# Proteome of wild-type mouse cornea from a TGFBI R124H transgenic line [1-218 of 875]

Whole corneas were taken from wild-type mice of a line that carries a human TGFBI cDNA with the R124H mutation, a model of granular corneal dystrophy type 2. TGFBI encodes TGFBIp, an extracellular matrix protein abundant in the cornea. The tissue was cleaved with cyanogen bromide, which helps solubilise the collagen-rich stroma, and then with trypsin before label-free LC-MS/MS.

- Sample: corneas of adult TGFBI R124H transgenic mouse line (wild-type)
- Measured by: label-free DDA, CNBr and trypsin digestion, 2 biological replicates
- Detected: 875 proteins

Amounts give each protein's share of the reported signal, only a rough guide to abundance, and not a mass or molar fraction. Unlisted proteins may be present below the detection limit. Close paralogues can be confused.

- Col6a3 [E9PWQ3] [15%]
- Krt5 [Q922U2] [5.8%]
- Tkt [P40142] [5.6%]
- Col12a1 [Q60847] [5.1%]
- Aldh3a1 [P47739] [5.1%]
- Krt12 [Q64291] [5%]
- Col6a2 [Q02788] [4.6%]
- Col6a1 [Q04857] [3.8%]
- A2m [Q6GQT1] [2.6%]
- Kera [O35367] [2.6%]
- Alb [P07724] [2.2%]
- Actg1/Actb [P63260] [2.1%]
- Hist1h2bp/H2bc12/H2bc4/… [Q8CGP2] [1.7%]
- Tgfbi [P82198] [1.5%]
- Col1a1 [P11087] [1.4%]
- Col1a2 [Q01149] [1.3%]
- H4c1 [P62806] [1.3%]
- Lum [P51885] [1.3%]
- Dcn [P28654] [1.2%]
- H2ac20/Hist2h2aa1/Hist1h2ap/… [Q64523] [1.1%]
- Ogn [Q62000] [1%]
- Krt15 [Q61414] [0.92%]
- Gsto1 [O09131] [0.89%]
- H3c2 [P84228] [0.85%]
- Krt6b [Q9Z331] [0.64%]
- Anxa2 [P07356] [0.64%]
- Eef1a1/Eef1a2 [P10126] [0.62%]
- Bgn [P28653] [0.58%]
- Gsta4 [P24472] [0.51%]
- Actn4 [P57780] [0.49%]
- Hspg2 [Q05793] [0.47%]
- Ahnak [E9Q616] [0.43%]
- Prdx6 [O08709] [0.42%]
- Dsp [E9Q557] [0.4%]
- Tuba1c/Tuba8 [P68373] [0.35%]
- Sfn [O70456] [0.33%]
- Hspa1a/Hspa1b [Q61696] [0.33%]
- Adh7 [Q64437] [0.31%]
- H1-2/H1-3 [P15864] [0.29%]
- Cse1l [Q9ERK4] [0.29%, found in 1 of 2]
- Plec [Q9QXS1] [0.28%]
- Col4a1 [P02463] [0.27%]
- Ppia [P17742] [0.26%]
- Adh1 [P00329] [0.26%]
- Eno1 [P17182] [0.25%]
- Ppl [Q9R269] [0.24%]
- Hbb-b1 [P02088] [0.24%]
- Macroh2a1 [Q9QZQ8] [0.23%]
- Hba [P01942] [0.23%]
- Vim [P20152] [0.22%]
- Hspb1 [P14602] [0.22%]
- Slc25a4 [P48962] [0.22%]
- Tf [Q921I1] [0.21%]
- Tubb5 [P99024] [0.2%]
- Anxa5 [P48036] [0.2%]
- Evpl [Q9D952] [0.2%]
- Anxa1 [P10107] [0.19%]
- Dpt [Q9QZZ6] [0.19%]
- Hsp90ab1 [P11499] [0.18%]
- Ca3 [P16015] [0.18%]
- Myh9 [Q8VDD5] [0.17%]
- Jup [Q02257] [0.17%]
- Lmna [P48678] [0.16%]
- Prdx5 [P99029] [0.16%]
- Pkm [P52480] [0.15%]
- Fmod [P50608] [0.15%]
- Ldha [P06151] [0.14%]
- Col4a2 [P08122] [0.13%]
- Thbs4 [Q9Z1T2] [0.13%]
- Itgb4 [A2A863] [0.13%]
- Eef2 [P58252] [0.13%]
- S100a10 [P08207] [0.13%]
- Atp5f1b [P56480] [0.13%]
- Gapdh [P16858] [0.13%]
- Slc25a3 [Q8VEM8] [0.12%]
- Krt6a [P50446] [0.12%]
- Uba52/Rps27a/Ubb/… [P62984] [0.12%]
- Col5a1 [O88207] [0.11%]
- Prdx1 [P35700] [0.11%]
- Krt14 [Q61781] [0.1%]
- Prelp [Q9JK53] [0.1%]
- Atp5f1a [Q03265] [0.1%]
- Hspa8 [P63017] [0.098%]
- Pdia3 [P27773] [0.095%]
- Lgals3 [P16110] [0.094%]
- Fbn1 [Q61554] [0.093%]
- Col7a1 [Q63870] [0.092%]
- Mif [P34884] [0.091%]
- Ptgr1 [Q91YR9] [0.091%]
- Ezr [P26040] [0.091%]
- Sptan1 [P16546] [0.09%]
- Calml3 [Q9D6P8] [0.088%]
- Iqgap1 [Q9JKF1] [0.087%]
- Serpinb5 [P70124] [0.082%]
- Tgm2 [P21981] [0.08%]
- Txn [P10639] [0.08%]
- Cltc [Q68FD5] [0.079%]
- Ywhaz [P63101] [0.079%]
- Krt13 [P08730] [0.079%]
- Ces1d [Q8VCT4] [0.075%]
- Efemp1 [Q8BPB5] [0.072%]
- Srpx [Q9R0M3] [0.072%]
- Stfa1 [P35175] [0.07%]
- Gsta3 [P30115] [0.069%]
- Serpina1a [P07758] [0.069%]
- Mamdc2 [Q8CG85] [0.066%]
- Anxa8 [O35640] [0.065%]
- Myl6 [Q60605] [0.065%]
- Fbln5 [Q9WVH9] [0.063%]
- Hnrnpa2b1 [O88569] [0.062%]
- Vcp [Q01853] [0.061%]
- Apoa1 [Q00623] [0.061%]
- Pgk1 [P09411] [0.061%]
- Capg [P24452] [0.06%]
- Myh14 [Q6URW6] [0.059%]
- Rpl18 [P35980] [0.059%]
- Lamc1 [P02468] [0.059%]
- Cct8 [P42932] [0.059%]
- Pfn1 [P62962] [0.058%]
- Taldo1 [Q93092] [0.058%]
- Lama5 [Q61001] [0.057%]
- Rps7 [P62082] [0.057%]
- H1-0 [P10922] [0.055%]
- Col11a1 [Q61245] [0.055%]
- Nme2 [Q01768] [0.055%]
- Eif4a1 [P60843] [0.053%]
- P4hb [P09103] [0.052%]
- Cbr2 [P08074] [0.051%]
- Aqp5 [Q9WTY4] [0.051%]
- Pkp1 [P97350] [0.05%]
- Taok1 [Q5F2E8] [0.05%, found in 1 of 2]
- Gsn [P13020] [0.05%]
- Gstm1 [P10649] [0.049%]
- Ywhae [P62259] [0.049%]
- Rps2 [P25444] [0.048%]
- Trim29 [Q8R2Q0] [0.048%]
- Aldoa [P05064] [0.048%]
- Sod1 [P08228] [0.048%]
- Tpi1 [P17751] [0.048%]
- Ptbp1 [P17225] [0.047%]
- Rpl6 [P47911] [0.047%]
- Rps16 [P14131] [0.047%]
- Mdh2 [P08249] [0.047%]
- Gdi2 [Q61598] [0.046%]
- Prdx2 [Q61171] [0.044%]
- Akr1b1 [P45376] [0.044%]
- H1-5 [P43276] [0.044%]
- Uba1 [Q02053] [0.043%]
- Lmnb1 [P14733] [0.043%]
- Gm6793 [B2RXM2] [0.043%]
- Serpinf1 [P97298] [0.043%]
- Hnrnpu [Q8VEK3] [0.043%]
- Serpina3k [P07759] [0.042%]
- Atp1a1 [Q8VDN2] [0.042%]
- Rpl14 [Q9CR57] [0.042%]
- Rplp2 [P99027] [0.042%]
- Rps20 [P60867] [0.041%]
- Rpsa [P14206] [0.041%]
- Hsp90b1 [P08113] [0.041%]
- Angptl7 [Q8R1Q3] [0.041%]
- Rps3 [P62908] [0.041%]
- Uaca [Q8CGB3] [0.04%]
- Mdh1 [P14152] [0.04%]
- Lama3 [Q61789] [0.039%]
- Aldh1a1 [P24549] [0.039%]
- Eif5a [P63242] [0.039%]
- Vdac1 [Q60932] [0.038%]
- Rps6ka3/Rps6ka2 [P18654] [0.038%]
- Fn1 [P11276] [0.038%]
- Serbp1 [Q9CY58] [0.038%]
- Rnh1 [Q91VI7] [0.037%]
- Arf1/Arf3/Arf2 [P84078] [0.036%]
- H1-4 [P43274] [0.036%]
- Slc25a5 [P51881] [0.036%]
- Pgam1 [Q9DBJ1] [0.036%]
- Cryba1 [P02525] [0.036%]
- Rps4x [P62702] [0.036%]
- Rpl7a [P12970] [0.036%]
- Fbln1 [Q08879] [0.036%]
- Lamb2 [Q61292] [0.036%]
- Aebp1 [Q640N1] [0.036%]
- Capn1 [O35350] [0.035%]
- Gyg1 [Q9R062] [0.035%]
- Dync1h1 [Q9JHU4] [0.035%]
- S100a16 [Q9D708] [0.035%]
- Rps25 [P62852] [0.035%]
- G6pdx [Q00612] [0.035%]
- Rpl4 [Q9D8E6] [0.035%]
- C3 [P01027] [0.034%]
- Rps9 [Q6ZWN5] [0.034%]
- Scin [Q60604] [0.034%]
- Dstn [Q9R0P5] [0.034%]
- Psme1 [P97371] [0.034%]
- Rps19 [Q9CZX8] [0.033%]
- Nid1 [P10493] [0.033%]
- Col4a3 [Q9QZS0] [0.033%]
- Hsp90aa1 [P07901] [0.032%]
- Rpl31 [P62900] [0.032%]
- Ywhab [Q9CQV8] [0.032%]
- Rps8 [P62242] [0.032%]
- Ncl [P09405] [0.032%]
- Hspa5 [P20029] [0.031%]
- Col4a4 [Q9QZR9] [0.031%]
- Rpl15 [Q9CZM2] [0.031%]
- Pebp1 [P70296] [0.031%]
- Cap1 [P40124] [0.03%]
- Cs [Q9CZU6] [0.03%]
- Pygl [Q9ET01] [0.03%]
- Pcbp1 [P60335] [0.03%]
- Aqp3 [Q8R2N1] [0.03%]
- Rpl12 [P35979] [0.029%]
- Rplp0 [P14869] [0.029%]
- Rpl9 [P51410] [0.029%]
- Rpl13 [P47963] [0.029%]
- Psmd13 [Q9WVJ2] [0.029%]
- Hnrnpk [P61979] [0.029%]
- Pdcd6ip [Q9WU78] [0.029%]
- Tacstd2 [Q8BGV3] [0.028%]

Stromal matrix proteins lead the list: type VI, XII and I collagens and the small leucine-rich proteoglycans keratocan, lumican, decorin, mimecan and biglycan. The corneal crystallin-like enzymes transketolase and ALDH3A1 rank among the most abundant proteins, alongside the corneal epithelial keratin K12 and basal keratins K5 and K15. Albumin, alpha-2-macroglobulin and haemoglobin point to some plasma and blood, likely from limbal vessels.